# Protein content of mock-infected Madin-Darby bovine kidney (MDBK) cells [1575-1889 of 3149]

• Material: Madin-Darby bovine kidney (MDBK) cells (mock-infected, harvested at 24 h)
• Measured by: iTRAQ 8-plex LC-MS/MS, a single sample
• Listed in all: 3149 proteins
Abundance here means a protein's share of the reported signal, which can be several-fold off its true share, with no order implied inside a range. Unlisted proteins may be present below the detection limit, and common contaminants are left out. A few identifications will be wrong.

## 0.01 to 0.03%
Acetoacetyl-CoA synthetase (AACS); sn-1-specific diacylglycerol lipase ABHD11 (ABHD11); Acetyl-CoA acyltransferase 1 (ACAA1); Acyl-CoA dehydrogenase family member 11 (ACAD11); Short-chain-specific acyl-CoA dehydrogenase, mitochondrial (ACADS); ARP1 actin related protein 1 homolog A (ACTR1A); Perilipin (ADFP); AT-hook containing transcription factor 1 (AHCTF1); Delta-1-pyrroline-5-carboxylate dehydrogenase, mitochondrial (ALDH4A1); Methylmalonate-semialdehyde dehydrogenase [acylating], mitochondrial (ALDH6A1); Annexin A7 (ANXA7); AP-2 complex subunit sigma (AP2S1); Adaptor-related protein complex 3, sigma 2 subunit (AP3S2); ADP-ribosylation factor GTPase-activating protein 2 (ARFGAP2); Arginine and glutamate-rich protein 1 (ARGLU1); Rho GDP-dissociation inhibitor 2 (ARHGDIB); Armadillo repeat containing 10 (ARMC10); Acid ceramidase (ASAH1); Cyclic AMP-dependent transcription factor ATF-1 (ATF1); ATL3 protein (ATL3); Ataxin-10 (ATXN10); Brain-specific angiogenesis inhibitor 1-associated protein 2 (BAIAP2); Apoptosis facilitator Bcl-2-like protein 14 (BCL2L14); Chromosome 11 open reading frame 68 (C29H11orf68); Calbindin (CALB1); Caspase-3 (CASP3); Caspase 8 (CASP8); CBX3 protein (CBX3); CCDC43 protein (CCDC43); Coiled-coil domain containing 50 (CCDC50).
Coiled-coil domain containing 6 (CCDC6); CD2 cytoplasmic tail binding protein 2 (CD2BP2); Cyclin-dependent kinase 9 (CDK9); Cingulin (CGN); Charged multivesicular body protein 2A (CHMP2A); Charged multivesicular body protein 5 (CHMP5); Cysteine and histidine-rich domain-containing protein 1 (CHORDC1); Calcineurin B homologous protein 1 (CHP1); CDGSH iron-sulfur domain-containing protein 1 (CISD1); Cytoplasmic linker associated protein 2 (CLASP2); Caseinolytic mitochondrial matrix peptidase chaperone subunit (CLPX); N-acylneuraminate cytidylyltransferase (CMAS); Cap-specific mRNA (nucleoside-2'-O-)-methyltransferase 1 (CMTR1); COL18A1 protein (COL18A1); COMM domain-containing protein 9 (COMMD9); Catechol O-methyltransferase (COMT); Coronin-2A (CORO2A); Carboxypeptidase D (CPD); Cleavage and polyadenylation specificity factor subunit 2 (CPSF2); Cleavage and polyadenylation specificity factor subunit 3 (CPSF3); Carnitine palmitoyltransferase 1A (CPT1A); Carnitine O-acetyltransferase (CRAT); CRK like proto-oncogene, adaptor protein (CRKL); Cysteine sulfinic acid decarboxylase (CSAD); Casein kinase I isoform alpha (CSNK1A1); Cleavage stimulation factor subunit 2 tau variant (CSTF2T); Cullin 3 (CUL3); Dystroglycan (DAG1); DAPK3 protein (DAPK3); Aspartate--tRNA ligase, cytoplasmic (DARS1).
DAZ associated protein 1 (DAZAP1); Drebrin-like protein (DBNL); DCPS protein (DCPS); Dynactin subunit 4 (DCTN4); Dynactin subunit 6 (DCTN6); DEAD-box helicase 42 (DDX42); DExD/H-box helicase 58 (DDX58); DNA fragmentation factor subunit alpha (DFFA); Dehydrogenase/reductase (SDR family) member 1 (DHRS1); DLG associated protein 4 (DLGAP4); DnaJ homolog subfamily C member 10 (DNAJC10); DnaJ homolog subfamily C member 2 (DNAJC2); DnaJ homolog subfamily C member 3 (DNAJC3); Dynein cytoplasmic 1 light intermediate chain 1 (DYNC1LI1); Uncharacterized protein (E1BMX8); Eukaryotic translation initiation factor 3 subunit J (EIF3J); Eukaryotic translation initiation factor 6 (EIF6); ElaC ribonuclease Z 2 (ELAC2); ELAV-like protein (ELAVL2); Transcription and mRNA export factor ENY2 (ENY2); EPM2A interacting protein 1 (EPM2AIP1); EPS8 like 2 (EPS8L2); ERO1-like protein alpha (ERO1A); Exocyst complex component 1 (EXOC1); Exocyst complex component 3 (EXOC3); Filamin-binding LIM protein 1 (FBLIM1); FGD1 family, member 3 (FGD3); Four and a half LIM domains 1 (FHL1); Peptidyl-prolyl cis-trans isomerase FKBP3 (FKBP3); pre-rRNA processing protein FTSJ3 (FTSJ3).
FYVE and coiled-coil domain containing 1 (FYCO1); Polypeptide N-acetylgalactosaminyltransferase (GALNT7); GATA zinc finger domain containing 2A (GATAD2A); Golgi brefeldin A resistant guanine nucleotide exchange factor 1 (GBF1); Elongation factor G, mitochondrial (GFM1); GLI pathogenesis-related 2 (GLIPR2); Guanine nucleotide-binding protein subunit alpha-11 (GNA11); Guanine nucleotide-binding protein G(I)/G(S)/G(O) subunit gamma-2 (GNG2); Golgi reassembly stacking protein 2 (GORASP2); GPS1 protein (GPS1); Glyoxylate and hydroxypyruvate reductase (GRHPR); Glutamate-rich WD repeat-containing protein 1 (GRWD1); Glutathione synthetase (GSS); GTPBP1 protein (GTPBP1); Beta-glucuronidase (GUSB); Histone H1.2 (H1-2); Hydroxyacylglutathione hydrolase, mitochondrial (HAGH); Histone deacetylase (HDAC2); 5'-deoxynucleotidase HDDC2 (HDDC2); Helicase-like transcription factor (HLTF); Porphobilinogen deaminase (HMBS); Heterogeneous nuclear ribonucleoprotein F (HNRNPF); HNRNPUL1 protein (HNRNPUL1); Protein Hook homolog 3 (HOOK3); Heat shock 70 kDa protein 1-like (HSPA1L); Heparan sulfate proteoglycan 2 (HSPG2); Isocitrate dehydrogenase [NAD] subunit beta, mitochondrial (IDH3B); Importin 9 (IPO9); IWS1, SUPT6H interacting protein (IWS1); Jupiter microtubule associated homolog 1 (JPT1).
Jupiter microtubule associated homolog 2 (JPT2); Transcription factor JunB (JUNB); KIAA1217 (KIAA1217); Chromosome-associated kinesin KIF4A (KIF4A); KLC1 protein (KLC1); LBR protein (LBR); Protein LLP homolog (LLPH); Uncharacterized protein (LOC100300167); Ubiquitin-like protein 5 (LOC107132247); ATP binding cassette subfamily C member 4 (LOC515333); LIM domain containing preferred translocation partner in lipoma (LPP); Leucine-rich repeat flightless-interacting protein 2 (LRRFIP2); U6 snRNA-associated Sm-like protein LSm3 (LSM3); LSM6 homolog, U6 small nuclear RNA and mRNA degradation associated (LSM6); Protein LTV1 homolog (LTV1); Lysophospholipase II (LYPLA2); LZIC protein (LZIC); Microtubule-associated protein 1S (MAP1S); Mitogen-activated protein kinase kinase kinase kinase 4 (MAP4K4); Non-specific serine/threonine protein kinase (MARK2); MICAL-like protein 1 (MICALL1); Midline 1 (MID1); MMS19 nucleotide excision repair protein homolog (MMS19); MOB kinase activator 1B (MOB1B); MON2 homolog, regulator of endosome-to-Golgi trafficking (MON2); MORC family CW-type zinc finger 2 (MORC2); Methylthioribose-1-phosphate isomerase (MRI1); Large ribosomal subunit protein uL13m (MRPL13); Large ribosomal subunit protein mL43 (MRPL43); MTX2 protein (MTX2).
MYG1 exonuclease (MYG1); Myosin light chain kinase, smooth muscle (MYLK); NEDD8-activating enzyme E1 regulatory subunit (NAE1); ATP-dependent (S)-NAD(P)H-hydrate dehydratase (NAXD); Nuclear cap binding protein subunit 1 (NCBP1); Protein NDRG3 (NDRG3); NADH dehydrogenase [ubiquinone] 1 alpha subcomplex subunit 13 (NDUFA13); NADH dehydrogenase [ubiquinone] 1 alpha subcomplex subunit 6 (NDUFA6); NADH dehydrogenase [ubiquinone] 1 beta subcomplex subunit 5, mitochondrial (NDUFB5); NADH dehydrogenase [ubiquinone] iron-sulfur protein 2, mitochondrial (NDUFS2); NADH dehydrogenase [ubiquinone] iron-sulfur protein 5 (NDUFS5); Glioblastoma amplified sequence (NIPSNAP2); NOC3L protein (NOC3L); Nucleolar protein 11 (NOL11); NOP14 nucleolar protein (NOP14); NPC intracellular cholesterol transporter 1 (NPC1); Sterol-4-alpha-carboxylate 3-dehydrogenase, decarboxylating (NSDHL); Cytosolic purine 5'-nucleotidase (NT5C2); 5'-nucleotidase (NT5C3B); Nuclear pore complex protein Nup153 (NUP153); Nuclear VCP-like (NVL); Nuclear RNA export factor 1 (NXF1); Nucleoredoxin (NXN); 2'-5' oligoadenylate synthase (OAS1Y); Oxysterol-binding protein (OSBPL5); Platelet-activating factor acetylhydrolase IB subunit alpha1 (PAFAH1B3); Par-3 family cell polarity regulator (PARD3); PARD6B protein (PARD6B); Pyruvate dehydrogenase E1 component subunit beta, mitochondrial (PDHB); PDS5 cohesin associated factor A (PDS5A).
Pyridoxal phosphate phosphatase (PDXP); PEF1 protein (PEF1); Prefoldin subunit 4 (PFDN4); Prefoldin subunit 6 (PFDN6); Phosphoacetylglucosamine mutase (PGM3); Pleckstrin homology like domain family B member 2 (PHLDB2); PKP2 protein (PKP2); Procollagen-lysine,2-oxoglutarate 5-dioxygenase 3 (PLOD3); Polynucleotide kinase 3'-phosphatase (PNKP); DNA polymerase delta catalytic subunit (POLD1); Inorganic pyrophosphatase (PPA1); Protein phosphatase 1 regulatory subunit 13 like (PPP1R13L); Protein phosphatase 1 regulatory subunit 7 (PPP1R7); Serine/threonine-protein phosphatase 4 catalytic subunit (PPP4C); Protein phosphatase 4 regulatory subunit 1 (PPP4R1); Peptidylprolyl isomerase domain and WD repeat-containing protein 1 (PPWD1); Papillary Renal Cell carcinoma (Translocation-associated) (PRCC); cAMP-dependent protein kinase type II-alpha regulatory subunit (PRKAR2A); Phosphoribosyl pyrophosphate synthase-associated protein 1 (PRPSAP1); Paired related homeobox 1 (PRRX1); Tyrosine-protein phosphatase non-receptor type (PTPN11); Peptidyl-tRNA hydrolase 2, mitochondrial (PTRH2); Haloacid dehalogenase-like hydrolase domain containing 1A (PUDP); Purine rich element binding protein B (PURB); Paxillin (PXN); Glycogen phosphorylase, brain form (PYGB); Partner of Y14 and mago (PYM1); Ras-related protein Rab-13 (RAB13); RAB1A, member RAS oncogene family (RAB1A); Ras-related protein Rab-21 (RAB21).
Ras-related protein Rab-8A (RAB8A); Rac GTPase activating protein 1 (RACGAP1); RAD18 protein (RAD18); Histone-binding protein RBBP7 (RBBP7); RBM17 protein (RBM17); RBM45 protein (RBM45); Replication factor C (Activator 1) 4, 37kDa (RFC4); Regulator of microtubule dynamics protein 1 (RMDN1); Ribonuclease H2 subunit B (RNASEH2B); Ribonuclease H2 subunit C (RNASEH2C); E3 ubiquitin-protein ligase RNF114 (RNF114); Rho-associated protein kinase (ROCK1); Large ribosomal subunit protein eL43 (RPL37A); Ribosomal RNA processing 1B (RRP1B); Protein S100-A16 (S100A16); Sorting and assembly machinery component 50 homolog (SAMM50); SCYL2 protein (SCYL2); Signal peptidase complex catalytic subunit SEC11A (SEC11A); SEC24 homolog D, COPII coat complex component (SEC24D); Septin-5 (SEPTIN5); SEC14 domain and spectrin repeat-containing protein 1 (SESTD1); Endophilin-B1 (SH3GLB1); SLC3A2 protein (SLC3A2); Uncharacterized protein (SLC4A1AP); SNX12 protein (SNX12); Sorting nexin-5 (SNX5); Superoxide dismutase [Mn], mitochondrial (SOD2); Sorbin and SH3 domain containing 2 (SORBS2); Kinetochore protein Spc24 (SPC24); SRSF protein kinase 1 (SRPK1).
Serine/arginine-rich splicing factor 3 (SRSF3); Signal transducer and activator of transcription (STAT5A); STT3B protein (STT3B); Syntaxin binding protein 2 (STXBP2); TANK binding kinase 1 (TBK1); TGOLN2 protein (TGOLN2); TIA1 cytotoxic granule associated RNA binding protein like 1 (TIAL1); Mitochondrial import inner membrane translocase subunit Tim8 B (TIMM8B); Translocase of outer mitochondrial membrane 22 (Tom22); Translocase of outer mitochondrial membrane 40A (Tom40A); E3 ubiquitin-protein ligase TRIP12 (TRIP12); Multifunctional methyltransferase subunit TRM112-like protein (TRMT112); tRNA nucleotidyl transferase 1 (TRNT1); Thioredoxin domain-containing protein 12 (TXNDC12); Thioredoxin like 1 (TXNL1); Splicing factor U2AF 35 kDa subunit (U2AF1); Ubiquitin-conjugating enzyme E2 D2 (UBE2D2); NEDD8-conjugating enzyme Ubc12 (UBE2M); UBE4B protein (UBE4B); Ubiquitin carboxyl-terminal hydrolase isozyme L5 (UCHL5); Ubiquitin-fold modifier-conjugating enzyme 1 (UFC1); Ubiquitin carboxyl-terminal hydrolase 10 (USP10); Vesicle-associated membrane protein 8 (VAMP8); Serine/threonine-protein kinase VRK1 (VRK1); WASH complex subunit 1 (WASHC1); WD repeat domain 46 (WDR46); tRNA (34-2'-O)-methyltransferase regulator WDR6 (WDR6); WDR75 protein (WDR75); Methylosome protein 50 (WDR77); Xaa-Pro aminopeptidase 1 (XPNPEP1).
Exportin 6 (XPO6); Exportin 7 (XPO7); Nuclease-sensitive element-binding protein 1 (YBX1); Tyrosine 3-monooxygenase/tryptophan 5-monooxygenase activation protein, theta polypeptide (YWHAQ); YY1 protein (YY1); Zinc finger CCCH-type containing 18 (ZC3H18); ZC3H7A protein (ZC3H7A); Zinc finger protein 36, C3H1 type-like 2 (ZFP36L2); Zinc finger RNA binding protein (ZFR); Zinc finger protein ZPR1 (ZNF259); Centromere/kinetochore protein zw10 (ZW10).

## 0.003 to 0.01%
ATP binding cassette subfamily A member 3 (ABCA3); Poly(ADP-ribose) glycohydrolase ARH3 (ADPRHL2); Ataxin 7 like 3B (ATXN7L3B); BMS1, ribosome biogenesis factor (BMS1); BTB domain containing 11 (BTBD11); Cyclin-dependent kinase 4 (CDK4); Centromere protein V (CENPV); Coronin (CORO7); Cartilage associated protein (CRTAP); Protein CutA (CUTA); DDRGK domain-containing protein 1 (DDRGK1); Epidermal growth factor receptor pathway substrate 8 (EPS8); Fas (TNFRSF6) associated factor 1 (FAF1); FCH domain only 2 (FCHO2); Formin binding protein 1 like (FNBP1L).
Large ribosomal subunit protein mL64 (GADD45GIP1); Glutamine synthetase (GLUL); Heat shock protein family A (Hsp70) member 12A (HSPA12A); L1 cell adhesion molecule (L1CAM); LIM domain-containing protein 1 (LIMD1); LIM and cysteine-rich domains protein 1 (LMCD1); Large subunit GTPase 1 homolog (LSG1); MAD1L1 protein (MAD1L1); Magnesium transporter 1 (MAGT1); N-acetylneuraminic acid phosphatase (NANP); NADH dehydrogenase [ubiquinone] 1 alpha subcomplex subunit 12 (NDUFA12); N-ethylmaleimide sensitive factor, vesicle fusing ATPase (NSF); Nuclear inhibitor of protein phosphatase 1 (PPP1R8); Protein phosphatase 2 (Formerly 2A), regulatory subunit A (PR 65), beta isoform-like (PPP2R1B); RNA binding motif protein 28 (RBM28).
Transcription elongation factor spt6 (SUPT6H); TAR DNA binding protein (TARDBP); UBX domain-containing protein 1 (UBXN1); XRCC5 protein (XRCC5).